# Bacillus subtilis ygxA, Uncharacterized protein YgxA [Q04385]

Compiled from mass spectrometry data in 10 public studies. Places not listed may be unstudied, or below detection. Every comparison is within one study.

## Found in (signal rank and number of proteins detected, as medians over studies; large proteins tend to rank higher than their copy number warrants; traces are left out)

  pellicle biofilm — no. 550 of 2500 (1 study)
  spores and germinating cells — no. 680 of 1500 (1 study)
  cultured cells — no. 770 of 1700 (7 studies, 480 to 1100)
  spores — no. 1200 of 1800 (1 study)

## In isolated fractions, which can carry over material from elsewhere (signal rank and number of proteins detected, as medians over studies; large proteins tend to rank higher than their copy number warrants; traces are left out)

  cultured cells, soluble fraction — no. 390 of 1700 (1 study)

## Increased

  Bacillus subtilis PY79 wild-type cells | 3% ethanol (60 min) vs untreated | 1.8-fold (n=3)
  Bacillus subtilis PY79 cells with stop codons in rsbRA and rsbS and deletion of other stressosome components | 3% ethanol (60 min) vs untreated, in rsbRA/rsbS stop-codon strain | 1.8-fold (n=3)
  Bacillus subtilis 168 cells grown in LB | transition phase vs late exponential phase, wild type | 1.8-fold (n=4)

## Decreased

  Bacillus subtilis 168 cells grown in LB | ymcA deletion vs (p)ppGpp0 parent, late exponential phase | 1.8-fold (n=4)
  pellicle biofilm of Bacillus subtilis NCIB 3610 | 20 h vs 8 h of biofilm growth | 2.2-fold (n=3)
  pellicle biofilm of Bacillus subtilis NCIB 3610 | 32 h vs 8 h of biofilm growth | 1.6-fold (n=3)